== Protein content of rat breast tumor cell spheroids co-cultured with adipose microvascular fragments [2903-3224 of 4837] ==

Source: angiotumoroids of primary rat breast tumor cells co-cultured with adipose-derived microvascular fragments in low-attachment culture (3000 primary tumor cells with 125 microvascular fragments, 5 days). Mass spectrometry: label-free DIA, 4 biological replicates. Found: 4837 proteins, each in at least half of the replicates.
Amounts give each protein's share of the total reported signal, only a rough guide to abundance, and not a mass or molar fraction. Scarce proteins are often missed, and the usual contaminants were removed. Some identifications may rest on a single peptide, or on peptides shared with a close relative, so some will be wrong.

Afg3l1 (AFG3(ATPase family gene 3)-like 1 (S. cerevisiae)): 18 ppm; Rabgap1 (RAB GTPase activating protein 1): 18 ppm; Cln3 (Battenin): 18 ppm; Eif4g3 (Eukaryotic translation initiation factor 4 gamma, 3): 18 ppm; Ly6c (Ly6-C antigen): 18 ppm; F9 (Coagulation factor IX): 18 ppm; Osbpl9 (Oxysterol-binding protein): 18 ppm; Cpped1 (Serine/threonine-protein phosphatase CPPED1): 18 ppm; Snrnp200 (U5 small nuclear ribonucleoprotein 200 kDa helicase): 18 ppm; Golga5 (Golgin subfamily A member 5): 18 ppm; Yes1 (Tyrosine-protein kinase Yes): 18 ppm; LOC690000 (Similar to CG3740-PA): 18 ppm; Gtf2a2 (Transcription initiation factor IIA subunit 2): 18 ppm; Il1r1 (Interleukin-1 receptor type 1): 18 ppm, seen in 3 of 4; Gabpa (GA binding protein transcription factor subunit alpha): 18 ppm; Trappc4 (Trafficking protein particle complex subunit 4): 18 ppm; Nck1 (Cytoplasmic protein): 18 ppm; Pgs1 (CDP-diacylglycerol--glycerol-3-phosphate 3-phosphatidyltransferase): 18 ppm; Sfpq (Splicing factor proline and glutamine rich): 18 ppm; Mtor (Serine/threonine-protein kinase mTOR): 18 ppm; Ndufa8 (NADH dehydrogenase [ubiquinone] 1 alpha subcomplex subunit 8): 18 ppm; Pvalb (Parvalbumin alpha): 18 ppm; Igf2bp3 (Insulin-like growth factor 2 mRNA binding protein 3): 18 ppm, seen in 2 of 4; Dguok (Deoxyguanosine kinase): 18 ppm; Lmf2 (Lipase maturation factor 2): 18 ppm; Cacna2d1 (Voltage-dependent calcium channel subunit alpha-2/delta-1): 18 ppm; Slc7a1 (High affinity cationic amino acid transporter 1): 18 ppm; Ppil3 (Peptidyl-prolyl cis-trans isomerase-like 3): 18 ppm; Ppm1b (Protein phosphatase 1B): 18 ppm.
Ctnnb1 (Catenin beta-1): 18 ppm; Mcrip1 (Mapk-regulated corepressor-interacting protein 1): 18 ppm; Necap2 (Adaptin ear-binding coat-associated protein 2): 18 ppm; Epm2aip1 (EPM2A interacting protein 1): 18 ppm; Nudt4 (Diphosphoinositol polyphosphate phosphohydrolase 2): 18 ppm, seen in 3 of 4; Ube2e2 (Ubiquitin-conjugating enzyme E2E 2): 18 ppm, seen in 3 of 4; Coa6 (Cytochrome c oxidase assembly factor 6): 18 ppm; Asph (Aspartate-beta-hydroxylase): 18 ppm; Hmgcs1 (Hydroxymethylglutaryl-CoA synthase, cytoplasmic): 18 ppm; Ntmt1 (N-terminal Xaa-Pro-Lys N-methyltransferase 1): 18 ppm; Prpf40a (Pre-mRNA processing factor 40 homolog A): 17 ppm; Ppp2r5c (Serine/threonine-protein phosphatase 2A 56 kDa regulatory subunit): 17 ppm; Numb (Protein numb homolog): 17 ppm, seen in 3 of 4; Vps39 (VPS39 subunit of HOPS complex): 17 ppm; Xxylt1 (Xyloside xylosyltransferase 1): 17 ppm; Mgarp (Mitochondria-localized glutamic acid-rich protein): 17 ppm; Wasl (Actin nucleation-promoting factor WASL): 17 ppm; ENSRNOG00000063112 (UDP-glucose glycoprotein glucosyltransferase 2): 17 ppm, seen in 2 of 4; Ccdc6 (Coiled-coil domain containing 6): 17 ppm; Lima1 (LIM domain and actin-binding protein 1): 17 ppm; Dysf (Dysferlin): 17 ppm; Sptlc2 (Serine palmitoyltransferase 2): 17 ppm; Pxn (Paxillin): 17 ppm; Arsl (Arylsulfatase E): 17 ppm; Snrpb2 (Small nuclear ribonucleoprotein polypeptide B2): 17 ppm; Fkbp15 (peptidylprolyl isomerase): 17 ppm; Rbm39 (RNA binding motif protein 39): 17 ppm; Ate1 (Arginyl-tRNA--protein transferase 1): 17 ppm; Pomgnt1 (Protein O-linked-mannose beta-1,2-N-acetylglucosaminyltransferase 1): 17 ppm.
Flot2 (Flotillin-2): 17 ppm; Cds2 (Phosphatidate cytidylyltransferase 2): 17 ppm; Tgfbi (Transforming growth factor, beta induced): 17 ppm; Itpr3 (Inositol 1,4,5-trisphosphate-gated calcium channel ITPR3): 17 ppm; Sphk2 (Sphingosine kinase 2): 17 ppm; Phax (Phosphorylated adapter RNA export protein): 17 ppm; Slc35b2 (Solute carrier family 35 member B2): 17 ppm; Gphn (Gephyrin): 17 ppm; Fcho2 (F-BAR domain only protein 2): 17 ppm; Cd2ap (CD2-associated protein): 17 ppm; Ube2g1 (Ubiquitin-conjugating enzyme E2 G1): 17 ppm; Nrbp1 (Nuclear receptor binding protein 1): 17 ppm; Mme (Neprilysin): 17 ppm; Puf60 (Poly(U)-binding-splicing factor PUF60): 17 ppm; Map4k4 (Mitogen-activated protein kinase kinase kinase kinase 4): 17 ppm; Pip4k2a (Phosphatidylinositol 5-phosphate 4-kinase type-2 alpha): 17 ppm; Manbal (Mannosidase beta like): 17 ppm; Rb1cc1 (RB1-inducible coiled-coil 1): 17 ppm; Uck2 (Uridine-cytidine kinase 2): 17 ppm; Ifitm2 (Interferon induced transmembrane protein 2): 17 ppm; Adam10 (Disintegrin and metalloproteinase domain-containing protein 10): 17 ppm; ENSRNOG00000067128 (Peptidyl-prolyl cis-trans isomerase): 17 ppm; Vps4a (Vacuolar protein sorting-associated protein 4A): 17 ppm; Nt5c3b (7-methylguanosine phosphate-specific 5'-nucleotidase): 17 ppm; Tmf1 (TATA element modulatory factor 1): 17 ppm; Tram1 (Translocating chain-associated membrane protein 1): 17 ppm, seen in 3 of 4; Igbp1 (Immunoglobulin-binding protein 1): 17 ppm; Epb41 (Protein 4.1): 17 ppm; Dnajc1 (DnaJ heat shock protein family (Hsp40) member C1): 17 ppm.
Aasdhppt (L-aminoadipate-semialdehyde dehydrogenase-phosphopantetheinyl transferase): 17 ppm; Glrx5 (Glutaredoxin 5): 17 ppm; Fmod (Fibromodulin): 17 ppm; Slc31a1 (High affinity copper uptake protein 1): 17 ppm; Hikeshi (Protein Hikeshi): 17 ppm; Myo1e (Unconventional myosin-Ie): 17 ppm; Luc7l (LUC7-like): 17 ppm; Gpd1l1 (Glycerol-3-phosphate dehydrogenase): 17 ppm; Cfdp1 (Craniofacial development protein 1): 17 ppm; Rab11fip5 (RAB11 family interacting protein 5): 17 ppm; Rnf114 (E3 ubiquitin-protein ligase RNF114): 17 ppm; Wdr11 (WD repeat domain 11): 17 ppm; Vps41 (Vacuolar protein sorting-associated protein 41 homolog): 17 ppm; Mrps9 (Mitochondrial ribosomal protein S9): 17 ppm; Pabpn1 (Poly(A) binding protein, nuclear 1): 17 ppm; Usp19 (Ubiquitin carboxyl-terminal hydrolase 19): 16 ppm; Ero1b (Endoplasmic reticulum oxidoreductase 1 beta): 16 ppm; Stat1 (Signal transducer and activator of transcription): 16 ppm; Cnot2 (CCR4-NOT transcription complex, subunit 2): 16 ppm; Peds1 (Plasmanylethanolamine desaturase 1): 16 ppm, seen in 3 of 4; Naa25 (N-alpha-acetyltransferase 25, NatB auxiliary subunit): 16 ppm; Tbc1d23 (TBC1 domain family member 23): 16 ppm; Pitpnc1 (Phosphatidylinositol transfer protein, cytoplasmic 1): 16 ppm; Stxbp3 (Syntaxin binding protein 3): 16 ppm; Scrib (Scribble planar cell polarity protein): 16 ppm, seen in 3 of 4; Pde12 (2',5'-phosphodiesterase 12): 16 ppm; Creb1 (Cyclic AMP-responsive element-binding protein 1): 16 ppm, seen in 2 of 4; Pcid2 (PCI domain-containing protein 2): 16 ppm; Samhd1 (Deoxynucleoside triphosphate triphosphohydrolase SAMHD1): 16 ppm.
Camk2g (Calcium/calmodulin-dependent protein kinase type II subunit gamma): 16 ppm; Nup54 (Nuclear pore complex protein Nup54): 16 ppm; Tnfaip8 (TNF alpha induced protein 8): 16 ppm; Fah (Fumarylacetoacetase): 16 ppm; Erlec1 (Endoplasmic reticulum lectin): 16 ppm; Gnai1 (Guanine nucleotide-binding protein G(i) subunit alpha-1): 16 ppm; Marchf5 (Membrane associated ring-CH-type finger 5): 16 ppm; Stom (Stomatin): 16 ppm; Arhgap42 (Rho GTPase activating protein 42): 16 ppm; Mrpl16 (Large ribosomal subunit protein uL16m): 16 ppm; Stim1 (Stromal interaction molecule 1): 16 ppm; Sf3a2 (Splicing factor 3A subunit 2): 16 ppm; Dnajc2 (DnaJ homolog subfamily C member 2): 16 ppm; Ndufa5 (NADH dehydrogenase [ubiquinone] 1 alpha subcomplex subunit 5): 16 ppm; Dennd4c (DENN domain containing 4C): 16 ppm; Ppp4r1 (Serine/threonine-protein phosphatase 4 regulatory subunit 1): 16 ppm; Zdhhc20 (Palmitoyltransferase): 16 ppm; Cirbp (Cold-inducible RNA-binding protein): 16 ppm; Eipr1 (EARP and GARP complex-interacting protein 1): 16 ppm; Mrpl39 (Mitochondrial ribosomal protein L39): 16 ppm; Ireb2 (Iron-responsive element-binding protein 2): 16 ppm; Lyrm4 (LYR motif containing 4): 16 ppm; Ube2a (Ubiquitin-conjugating enzyme E2A): 16 ppm, seen in 3 of 4; Serpine2 (Glia-derived nexin): 16 ppm; Scyl1 (N-terminal kinase-like protein): 16 ppm; Slc27a1 (Long-chain fatty acid transport protein 1): 16 ppm; Slc7a5 (Large neutral amino acids transporter small subunit 1): 16 ppm; Larp4 (La ribonucleoprotein 4): 16 ppm; Abhd10 (Palmitoyl-protein thioesterase ABHD10, mitochondrial): 16 ppm.
Xpo5 (Exportin 5): 16 ppm; Arhgap10 (Rho GTPase activating protein 10): 16 ppm; Eps15 (Epidermal growth factor receptor pathway substrate 15): 16 ppm; Abcb7 (Iron-sulfur clusters transporter ABCB7, mitochondrial): 16 ppm; Fmr1 (Fragile X messenger ribonucleoprotein 1): 16 ppm; Pin4 (Peptidyl-prolyl cis-trans isomerase): 16 ppm; Idi1 (Isopentenyl-diphosphate Delta-isomerase 1): 16 ppm; Tnrc6b (Trinucleotide repeat containing adaptor 6B): 16 ppm; Nop58 (Nucleolar protein 58): 16 ppm; Lyrm7 (Complex III assembly factor LYRM7): 16 ppm; Arrb1 (Beta-arrestin-1): 16 ppm; Exoc2 (Exocyst complex component 2): 16 ppm; Dtd1 (D-aminoacyl-tRNA deacylase): 16 ppm; Coq3 (Ubiquinone biosynthesis O-methyltransferase, mitochondrial): 16 ppm; Ergic2 (Endoplasmic reticulum-Golgi intermediate compartment protein): 16 ppm; Tpm2 (Tropomyosin beta chain): 16 ppm, seen in 3 of 4; Zfyve16 (Zinc finger FYVE-type containing 16): 16 ppm; Ociad2 (OCIA domain containing 2): 16 ppm; Cd302 (CD302 antigen): 16 ppm; Lsm1 (U6 snRNA-associated Sm-like protein LSm1): 16 ppm; Prpsap1 (Phosphoribosyl pyrophosphate synthase-associated protein 1): 16 ppm; Arfgef2 (Brefeldin A-inhibited guanine nucleotide-exchange protein 2): 16 ppm; Jpt1 (Jupiter microtubule associated homolog 1): 16 ppm; Prg4 (Proteoglycan 4): 15 ppm; Polr2h (DNA-directed RNA polymerases I, II, and III subunit RPABC3): 15 ppm; Mgmt (Methylated-DNA--protein-cysteine methyltransferase): 15 ppm; Relch (RAB11 binding and LisH domain, coiled-coil and HEAT repeat containing): 15 ppm; AABR07067339.1 (Uncharacterized protein): 15 ppm, seen in 2 of 4; Coro7 (Coronin-7): 15 ppm.
Pdp1 ([Pyruvate dehydrogenase [acetyl-transferring]]-phosphatase 1, mitochondrial): 15 ppm; Krt19 (Keratin, type I cytoskeletal 19): 15 ppm, seen in 3 of 4; Stxbp2 (Syntaxin-binding protein 2): 15 ppm; Adamts1 (A disintegrin and metalloproteinase with thrombospondin motifs 1): 15 ppm; Ube3c (HECT-type E3 ubiquitin transferase): 15 ppm; Oaf (Out at first protein homolog): 15 ppm; Golga4 (Golgin subfamily A member 4): 15 ppm; Gfm2 (Ribosome-releasing factor 2, mitochondrial): 15 ppm; Mrc1 (Mannose receptor, C type 1): 15 ppm, seen in 3 of 4; Nup62 (Nuclear pore glycoprotein p62): 15 ppm; Atg3 (Ubiquitin-like-conjugating enzyme ATG3): 15 ppm; Rhbdd1 (Rhomboid-related protein 4): 15 ppm; Sec11c (Signal peptidase complex catalytic subunit SEC11C): 15 ppm; Map2k3 (Mitogen activated protein kinase kinase 3): 15 ppm; Setd7 (Histone-lysine N-methyltransferase SETD7): 15 ppm; Mpv17 (Mitochondrial inner membrane protein Mpv17): 15 ppm; Mybbp1a (Myb-binding protein 1A): 15 ppm; F11r (Junctional adhesion molecule A): 15 ppm; Pdia5 (Protein disulfide-isomerase A5): 15 ppm; Ccdc51 (Mitochondrial potassium channel): 15 ppm; Dram2 (DNA damage-regulated autophagy modulator protein 2): 15 ppm, seen in 3 of 4; Gnao1 (Guanine nucleotide-binding protein G(o) subunit alpha): 15 ppm; Cpb2 (Carboxypeptidase B2): 15 ppm; Lpar1 (Lysophosphatidic acid receptor 1): 15 ppm; Psip1 (PC4 and SFRS1-interacting protein): 15 ppm; Tppp3 (Tubulin polymerization-promoting protein family member 3): 15 ppm, seen in 3 of 4; Rabep2 (Rab GTPase-binding effector protein 2): 15 ppm; Znf622 (Cytoplasmic 60S subunit biogenesis factor ZNF622): 15 ppm; Stx18 (Syntaxin-18): 15 ppm.
Alas1 (5-aminolevulinate synthase, non-specific, mitochondrial): 15 ppm; Smim20 (Small integral membrane protein 20): 15 ppm, seen in 3 of 4; Flrt2 (Leucine-rich repeat transmembrane protein FLRT2): 15 ppm; Tprg1l (Tumor protein p63-regulated gene 1-like protein): 15 ppm; Chkb (Choline/ethanolamine kinase): 15 ppm; Ltbp2 (Latent-transforming growth factor beta-binding protein 2): 15 ppm, seen in 2 of 4; Stx8 (Syntaxin-8): 15 ppm; Ubfd1 (Ubiquitin family domain containing 1): 15 ppm; Ppp4r2 (Protein phosphatase 4, regulatory subunit 2): 15 ppm; Nectin2 (Nectin cell adhesion molecule 2): 15 ppm; Prnp (Major prion protein): 15 ppm; Zw10 (Centromere/kinetochore protein zw10 homolog): 14 ppm; Mocs2 (Molybdopterin synthase catalytic subunit): 14 ppm; C1r (C1r protein): 14 ppm; Mgll (Monoglyceride lipase): 14 ppm; Lsg1 (Large subunit GTPase 1 homolog): 14 ppm; Exosc7 (Exosome component 7): 14 ppm, seen in 3 of 4; Prrc2a (Protein PRRC2A): 14 ppm; Nt5c3a (5'-nucleotidase): 14 ppm; Tpbg (Trophoblast glycoprotein): 14 ppm; Thg1l (Probable tRNA(His) guanylyltransferase): 14 ppm; Sumf1 (Sulfatase modifying factor 1): 14 ppm; Fdx2 (Ferredoxin 2): 14 ppm; Atxn2 (Ataxin 2): 14 ppm; Gak (Cyclin-G-associated kinase): 14 ppm; Eml1 (Echinoderm microtubule-associated protein-like 1): 14 ppm; Abcc4 (ATP-binding cassette subfamily C member 4): 14 ppm; Plpbp (Pyridoxal phosphate homeostasis protein): 14 ppm; Cebpb (CCAAT/enhancer-binding protein beta): 14 ppm.
Nmral1 (NmrA-like family domain-containing protein 1): 14 ppm; Armt1 (Damage-control phosphatase ARMT1): 14 ppm; Nme3 (Nucleoside diphosphate kinase): 14 ppm; Trim25 (Tripartite motif-containing 25): 14 ppm; Kif2a (Kinesin-like protein KIF2A): 14 ppm; Heatr3 (HEAT repeat containing 3): 14 ppm; Ssrp1 (FACT complex subunit SSRP1): 14 ppm; Rilpl1 (RILP-like protein 1): 14 ppm; Cnot9 (CCR4-NOT transcription complex subunit 9): 14 ppm; Cox15 (Cytochrome c oxidase assembly homolog COX15): 14 ppm; Tbrg4 (FAST kinase domain-containing protein 4): 14 ppm; Morf4l2 (Mortality factor 4-like protein 2): 14 ppm, seen in 3 of 4; Ube4a (Ubiquitin conjugation factor E4 A): 14 ppm; Lsm14a (LSM14A mRNA processing body assembly factor): 14 ppm; Sirt5 (NAD-dependent protein deacylase sirtuin-5, mitochondrial): 14 ppm; Rab34 (Ras-related protein Rab-34): 14 ppm; Appl1 (Adaptor protein, phosphotyrosine interacting with PH domain and leucine zipper 1): 14 ppm; Bckdk (Branched-chain alpha-ketoacid dehydrogenase kinase): 14 ppm; Synpo (Synaptopodin): 14 ppm; Mrpl49 (39S ribosomal protein L49, mitochondrial): 14 ppm; Vps13c (Vacuolar protein sorting 13 homolog C): 14 ppm; Nop56 (NOP56 ribonucleoprotein): 14 ppm; Psmg2 (Proteasome assembly chaperone 2): 14 ppm; Ado (2-aminoethanethiol dioxygenase): 14 ppm, seen in 3 of 4; Ddx42 (DEAD-box helicase 42): 14 ppm; Rnf40 (E3 ubiquitin-protein ligase BRE1B): 14 ppm; Cwf19l1 (CWF19 like cell cycle control factor 1): 14 ppm; Plcb3 (1-phosphatidylinositol 4,5-bisphosphate phosphodiesterase beta-3): 14 ppm; Surf2 (Surfeit 2): 14 ppm, seen in 3 of 4.
Hddc2 (5'-deoxynucleotidase HDDC2): 14 ppm; Pld1 (Phospholipase D1): 14 ppm; Itga8 (Integrin subunit alpha 8): 14 ppm; Vcpip1 (Deubiquitinating protein VCPIP1): 14 ppm; Ccdc134 (Coiled-coil domain-containing protein 134): 14 ppm; Stk3 (Serine/threonine-protein kinase 3): 14 ppm; Chm (Rab proteins geranylgeranyltransferase component A 1): 14 ppm; Hacd2 (Very-long-chain (3R)-3-hydroxyacyl-CoA dehydratase): 14 ppm; Triobp (TRIO and F-actin binding protein): 14 ppm; Ndufa13 (NADH dehydrogenase [ubiquinone] 1 alpha subcomplex subunit 13): 14 ppm; Pacc1 (Proton-activated chloride channel): 14 ppm; Timm10b (Mitochondrial import inner membrane translocase subunit Tim10 B): 14 ppm; Igf2 (Insulin-like growth factor 2): 14 ppm; C10h5orf15 (Similar to HTGN29 protein): 14 ppm; Mapre2 (Microtubule-associated protein RP/EB family member 2): 14 ppm; Cox4i2 (Cytochrome c oxidase subunit 4 isoform 2, mitochondrial): 14 ppm; Cmas (N-acylneuraminate cytidylyltransferase): 14 ppm; Tbce (Tubulin-specific chaperone E): 13 ppm; Chmp6 (Charged multivesicular body protein 6): 13 ppm; Mtfmt (Methionyl-tRNA formyltransferase, mitochondrial): 13 ppm, seen in 3 of 4; Rela (RELA proto-oncogene, NF-kB subunit): 13 ppm; Mroh1 (Maestro heat-like repeat family member 1): 13 ppm; Commd6 (COMM domain containing 6): 13 ppm; Plekho2 (Pleckstrin homology domain containing O2): 13 ppm; Trappc5 (Trafficking protein particle complex subunit 5): 13 ppm, seen in 3 of 4; Rai14 (Ankycorbin): 13 ppm; Bag2 (BAG cochaperone 2): 13 ppm; Elp1 (Elongator complex protein 1): 13 ppm; Sdc4 (Syndecan-4): 13 ppm.
Polr2i (DNA-directed RNA polymerase subunit): 13 ppm; Psen2 (Presenilin-2): 13 ppm; Ube4b (Ubiquitin conjugation factor E4): 13 ppm; Dlgap4 (Disks large-associated protein 4): 13 ppm; Dek (Protein DEK): 13 ppm, seen in 3 of 4; Nubp2 (Cytosolic Fe-S cluster assembly factor NUBP2): 13 ppm, seen in 2 of 4; Klc2 (Kinesin light chain): 13 ppm; Bsdc1 (BSD domain containing 1): 13 ppm; Hbs1l (HBS1-like protein): 13 ppm; Lactb (Lactamase, beta): 13 ppm; Mettl1 (tRNA (guanine-N(7)-)-methyltransferase): 13 ppm; Cars2 (cysteine--tRNA ligase): 13 ppm; Golga3 (Golgin A3): 13 ppm; Slc39a1 (Slc39a1 protein): 13 ppm; Wdr12 (Ribosome biogenesis protein WDR12): 13 ppm; Ascc2 (Activating signal cointegrator 1 complex subunit 2): 13 ppm; Nup50 (Nuclear pore complex protein Nup50): 13 ppm; Exoc1 (Exocyst complex component 1): 13 ppm; Irf2bp2 (Interferon regulatory factor 2 binding protein 2): 13 ppm; Cd40 (Tumor necrosis factor receptor superfamily member 5): 13 ppm; Slc9a6 (Sodium/hydrogen exchanger 6): 13 ppm; Hacl1 (2-hydroxyacyl-CoA lyase 1): 13 ppm; Fntb (Protein farnesyltransferase subunit beta): 13 ppm; S100a1 (Protein S100-A1): 13 ppm; Gdpd1 (Lysophospholipase D GDPD1): 13 ppm, seen in 2 of 4; Mri1 (Methylthioribose-1-phosphate isomerase): 13 ppm; Gadd45gip1 (Large ribosomal subunit protein mL64): 13 ppm; Susd2 (Sushi domain containing 2): 13 ppm; Lpcat1 (Lysophosphatidylcholine acyltransferase 1): 13 ppm.
Smad2 (Mothers against decapentaplegic homolog 2): 13 ppm, seen in 3 of 4; Pomp (Proteasome maturation protein): 13 ppm; Zfp330 (Zinc finger protein 330): 13 ppm.